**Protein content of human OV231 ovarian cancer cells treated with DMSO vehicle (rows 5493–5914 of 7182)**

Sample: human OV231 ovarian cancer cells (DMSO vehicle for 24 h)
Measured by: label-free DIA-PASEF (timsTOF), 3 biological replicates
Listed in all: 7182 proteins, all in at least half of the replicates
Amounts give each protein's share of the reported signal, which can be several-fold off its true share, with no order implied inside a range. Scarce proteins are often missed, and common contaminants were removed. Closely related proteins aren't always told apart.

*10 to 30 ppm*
AAGAB [Q6PD74]
AAR2 [Q9Y312]
ACAP2 [Q15057]
ACBD6 [Q9BR61]
ACSS2 [Q9NR19]
ACTR1B [P42025]
AFTPH [Q6ULP2]
AIFM2 [Q9BRQ8]
ALKBH1 [Q13686]
ANKH [Q9HCJ1]
ANKRD40 [Q6AI12]
ANXA3 [P12429]
AP5B1 [Q2VPB7]
APIP [Q96GX9]
ARAP1 [Q96P48]
ARID1A [O14497]
ARIH1 [Q9Y4X5]
ARL14EP [Q8N8R7]
ARMC9 [Q7Z3E5]
ASAP1 [Q9ULH1]
ASF1B [Q9NVP2]
ASL [P04424]
ASMTL [O95671]
ATG4B [Q9Y4P1]
ATL1 [Q8WXF7]
ATP11A [P98196]
ATP1A3 [P13637]
ATP6V0C [P27449]
ATP8B1 [O43520]
BABAM1 [Q9NWV8]
BABAM2 [Q9NXR7]
BCL7B [Q9BQE9]
BCL9L [Q86UU0]
BLM [P54132]
BNIP2 [Q12982]
BORCS5 [Q969J3]
BRPF3 [Q9ULD4]
C11orf54 [Q9H0W9]
C1orf52 [Q8N6N3]
C2CD2L [O14523]
C4A [P0C0L4]
C8orf33 [Q9H7E9]
CAMKK2 [Q96RR4]
CAMSAP3 [Q9P1Y5]
CASKIN2 [Q8WXE0]
CASP2 [P42575]
CCNH [P51946]
CCP110 [O43303]
CCT6B [Q92526]
CD55 [P08174]
CD63 [P08962]
CDC42EP4 [Q9H3Q1]
CDK6 [Q00534]
CEBPG [P53567]
CELSR2 [Q9HCU4]
CEMIP2 [Q9UHN6]
CEP72 [Q9P209]
CERS1 [P27544]
CHAC2 [Q8WUX2]
CHM [P24386]
CHSY1 [Q86X52]
CIAO2A [Q9H5X1]
CLASRP [Q8N2M8]
CLCN2 [P51788]
CLMN [Q96JQ2]
CNNM2 [Q9H8M5]
CNOT2 [Q9NZN8]
CNOT6 [Q9ULM6]
CNTN1 [Q12860]
CNTRL [Q7Z7A1]
COG2 [Q14746]
COL4A2 [P08572]
COL6A2 [P12110]
COMMD8 [Q9NX08]
COPS7B [Q9H9Q2]
CSGALNACT2 [Q8N6G5]
CSRP2 [Q16527]
CTDP1 [Q9Y5B0]
CTDSP1 [Q9GZU7]
CTNNAL1 [Q9UBT7]
DAGLB [Q8NCG7]
DCAF1 [Q9Y4B6]
DCTN6 [O00399]
DCUN1D3 [Q8IWE4]
DDA1 [Q9BW61]
DGAT1 [O75907]
DHRSX [Q8N5I4]
DIAPH2 [O60879]
DLG3 [Q92796]
DNAJC21 [Q5F1R6]
DNM1 [Q05193]
DNMT3B [Q9UBC3]
DPH5 [Q9H2P9]
DPH7 [Q9BTV6]
DPYSL3 [Q14195]
DR1 [Q01658]
DRG2 [P55039]
DSE [Q9UL01]
DYSF [O75923]
EAPP [Q56P03]
ECT2 [Q9H8V3]
EHBP1L1 [Q8N3D4]
ELF1 [P32519]
ELP2 [Q6IA86]
ELP3 [Q9H9T3]
EMB [Q6PCB8]
EML2 [O95834]
EPDR1 [Q9UM22]
EPHA1 [P21709]
EPPK1 [P58107]
ERCC6 [Q03468]
ESCO2 [Q56NI9]
ESPL1 [Q14674]
ETV6 [P41212]
EXT1 [Q16394]
FADD [Q13158]
FAIM [Q9NVQ4]
FAM169A [Q9Y6X4]
FAM210B [Q96KR6]
FBN1 [P35555]
FBXL18 [Q96ME1]
FBXL20 [Q96IG2]
FBXO7 [Q9Y3I1]
FHL3 [Q13643]
FKBP15 [Q5T1M5]
FMNL3 [Q8IVF7]
FNBP1 [Q96RU3]
FOXRED2 [Q8IWF2]
FTO [Q9C0B1]
FUNDC1 [Q8IVP5]
FZR1 [Q9UM11]
GALK2 [Q01415]
GALNT4 [Q8N4A0]
GALT [P07902]
GATA2 [P23769]
GCFC2 [P16383]
GGPS1 [O95749]
GLUL [P15104]
GNA12 [Q03113]
GNAO1 [P09471]
GPRC5A [Q8NFJ5]
GPRIN1 [Q7Z2K8]
GPX4 [P36969]
GRK6 [P43250]
GSK3B [P49841]
HAUS5 [O94927]
HJURP [Q8NCD3]
HMBS [P08397]
HMCES [Q96FZ2]
HMGN3 [Q15651]
HOMER1 [Q86YM7]
HOMEZ [Q8IX15]
HOOK2 [Q96ED9]
HOOK3 [Q86VS8]
HYAL2 [Q12891]
HYI [Q5T013]
IFRD2 [Q12894]
IFT140 [Q96RY7]
INIP [Q9NRY2]
INO80B [Q9C086]
INTS15 [Q96N11]
IRF2BPL [Q9H1B7]
ITGA7 [Q13683]
ITGB4 [P16144]
JAG2 [Q9Y219]
JMY [Q8N9B5]
JUP [P14923]
KANK1 [Q14678]
KANSL1 [Q7Z3B3]
KCNAB2 [Q13303]
KCTD1 [Q719H9]
KDELR2 [P33947]
KDM2B [Q8NHM5]
KDM3B [Q7LBC6]
KIAA1671 [Q9BY89]
KIF1C [O43896]
KIF3B [O15066]
KNSTRN [Q9Y448]
KRIT1 [O00522]
LIG4 [P49917]
LLGL2 [Q6P1M3]
LOXL4 [Q96JB6]
LPCAT2 [Q7L5N7]
LRIG1 [Q96JA1]
LRRC57 [Q8N9N7]
LRRC8E [Q6NSJ5]
MAP2K1 [Q02750]
MAP2K3 [P46734]
MAP2K6 [P52564]
MAP2K7 [O14733]
MAPK9 [P45984]
MARVELD1 [Q9BSK0]
MED12 [Q93074]
MED30 [Q96HR3]
MEIS2 [O14770]
METTL18 [O95568]
MFSD1 [Q9H3U5]
MFSD9 [Q8NBP5]
MGAT4B [Q9UQ53]
MGRN1 [O60291]
MICAL2 [O94851]
MICU3 [Q86XE3]
MIEN1 [Q9BRT3]
MINK1 [Q8N4C8]
MIOS [Q9NXC5]
MIS18BP1 [Q6P0N0]
MKLN1 [Q9UL63]
MLST8 [Q9BVC4]
MME [P08473]
MMS22L [Q6ZRQ5]
MPZL2 [O60487]
MRI1 [Q9BV20]
MRPS21 [P82921]
MTRR [Q9UBK8]
MVB12A [Q96EY5]
MYCBP2 [O75592]
MYL6B [P14649]
MYORG [Q6NSJ0]
NAA40 [Q86UY6]
NAPRT [Q6XQN6]
NARF [Q9UHQ1]
NBR1 [Q14596]
NCAPH2 [Q6IBW4]
NDFIP1 [Q9BT67]
NECAP1 [Q8NC96]
NELFE [P18615]
NFKBIE [O00221]
NFX1 [Q12986]
NID1 [P14543]
NME7 [Q9Y5B8]
NPAT [Q14207]
NUDT4 [Q9NZJ9]
NUDT8 [Q8WV74]
OSBPL2 [Q9H1P3]
PALM2AKAP2 [Q9Y2D5]
PARG [Q86W56]
PARVA [Q9NVD7]
PCLAF [Q15004]
PCNT [O95613]
PEX10 [O60683]
PFKFB4 [Q16877]
PGK2 [P07205]
PHF8 [Q9UPP1]
PHKA2 [P46019]
PHKB [Q93100]
PHLDB1 [Q86UU1]
PI4K2B [Q8TCG2]
PI4KB [Q9UBF8]
PIGA [P37287]
PIGM [Q9H3S5]
PIK3R2 [O00459]
PIN4 [Q9Y237]
PKN3 [Q6P5Z2]
PKNOX1 [P55347]
PKP1 [Q13835]
PKP2 [Q99959]
PLIN4 [Q96Q06]
POC5 [Q8NA72]
POLR1F [Q3B726]
POLR3D [P05423]
POP5 [Q969H6]
POTEE [Q6S8J3]
PPIP5K2 [O43314]
PPP1R13L [Q8WUF5]
PPP1R2 [P41236]
PPP2R5A [Q15172]
PPP4R3A [Q6IN85]
PRKAR1B [P31321]
PRKAR2B [P31323]
PRKCD [Q05655]
PRMT3 [O60678]
PROS1 [P07225]
PRRC2B [Q5JSZ5]
PRUNE1 [Q86TP1]
PSME3IP1 [Q9GZU8]
PUDP [Q08623]
PYURF [Q96I23]
QRICH1 [Q2TAL8]
QSER1 [Q2KHR3]
R3HCC1 [Q9Y3T6]
RAB33B [Q9H082]
RAB39B [Q96DA2]
RAB3IP [Q96QF0]
RAB6B [Q9NRW1]
RABEP2 [Q9H5N1]
RABGAP1 [Q9Y3P9]
RABGAP1L [Q5R372]
RABGGTB [P53611]
RAD23A [P54725]
RAD51 [Q06609]
RAF1 [P04049]
RALBP1 [Q15311]
RALGAPB [Q86X10]
RAMAC [Q9BTL3]
RASA1 [P20936]
RASA3 [Q14644]
RASAL2 [Q9UJF2]
RBM41 [Q96IZ5]
RCN3 [Q96D15]
RECQL5 [O94762]
RHBDF2 [Q6PJF5]
RNASEH2A [O75792]
RNF11 [Q9Y3C5]
RNF167 [Q9H6Y7]
RNGTT [O60942]
RPS6KA4 [O75676]
RSBN1 [Q5VWQ0]
RTF1 [Q92541]
SCNM1 [Q9BWG6]
SDC1 [P18827]
SDHAF4 [Q5VUM1]
SDSL [Q96GA7]
SEC24A [O95486]
SETD7 [Q8WTS6]
SETMAR [Q53H47]
SINHCAF [Q9NP50]
SIRT1 [Q96EB6]
SKIC2 [Q15477]
SLC15A4 [Q8N697]
SLC1A3 [P43003]
SLC25A40 [Q8TBP6]
SLC27A1 [Q6PCB7]
SLC27A6 [Q9Y2P4]
SLC39A11 [Q8N1S5]
SMAD1 [Q15797]
SMARCA2 [P51531]
SMARCAL1 [Q9NZC9]
SMG1 [Q96Q15]
SNX33 [Q8WV41]
SNX7 [Q9UNH6]
SORT1 [Q99523]
SPATA33 [Q96N06]
SPHK2 [Q9NRA0]
SPOP [O43791]
SRA1 [Q9HD15]
STARD3 [Q14849]
STEAP2 [Q8NFT2]
STK10 [O94804]
STK26 [Q9P289]
SUMF1 [Q8NBK3]
SUPT4H1 [P63272]
TAB1 [Q15750]
TACC2 [O95359]
TAF1C [Q15572]
TANC2 [Q9HCD6]
TBC1D24 [Q9ULP9]
TBC1D9B [Q66K14]
TBCC [Q15814]
TBL1X [O60907]
TCEAL4 [Q96EI5]
TDP1 [Q9NUW8]
TEX30 [Q5JUR7]
THUMPD3 [Q9BV44]
TIMP2 [P16035]
TLR3 [O15455]
TMED8 [Q6PL24]
TMEM168 [Q9H0V1]
TNFRSF1A [P19438]
TNFRSF21 [O75509]
TOR4A [Q9NXH8]
TP53 [P04637]
TP53BP2 [Q13625]
TP53I11 [O14683]
TP53I3 [Q53FA7]
TPRN [Q4KMQ1]
TRAPPC11 [Q7Z392]
TRAPPC4 [Q9Y296]
TRAPPC5 [Q8IUR0]
TRIM65 [Q6PJ69]
TRIOBP [Q9H2D6]
TRIP10 [Q15642]
TSEN54 [Q7Z6J9]
TSPYL2 [Q9H2G4]
TSR3 [Q9UJK0]
TTI2 [Q6NXR4]
TTYH3 [Q9C0H2]
TUBGCP3 [Q96CW5]
TUBGCP4 [Q9UGJ1]
TUT1 [Q9H6E5]
TXNDC9 [O14530]
TYW3 [Q6IPR3]
UBE2L6 [O14933]
UBIAD1 [Q9Y5Z9]
UBR1 [Q8IWV7]
UBR2 [Q8IWV8]
UBR5 [O95071]
UBTD2 [Q8WUN7]
UBXN8 [O00124]
UCKL1 [Q9NWZ5]
UPF3B [Q9BZI7]
UQCC3 [Q6UW78]
UQCC5 [Q8WVI0]
UQCC6 [Q69YU5]
USP34 [Q70CQ2]
USP48 [Q86UV5]
USP9Y [O00507]
VCPIP1 [Q96JH7]
VLDLR [P98155]
VPS13B [Q7Z7G8]
VPS50 [Q96JG6]
VPS52 [Q8N1B4]
WAC [Q9BTA9]
WASF2 [Q9Y6W5]
WASH3P/WASH2P [C4AMC7]
WASL [O00401]
WBP2 [Q969T9]
WDR4 [P57081]
WDR44 [Q5JSH3]
WDR7 [Q9Y4E6]
WNK2 [Q9Y3S1]
XPO6 [Q96QU8]
YOD1 [Q5VVQ6]
ZC2HC1A [Q96GY0]
ZCCHC17 [Q9NP64]
ZCCHC9 [Q8N567]
ZCRB1 [Q8TBF4]
ZFAND1 [Q8TCF1]
ZNF217 [O75362]
ZNF330 [Q9Y3S2]
ZNF507 [Q8TCN5]
ZNHIT1 [O43257]
ZSWIM8 [A7E2V4]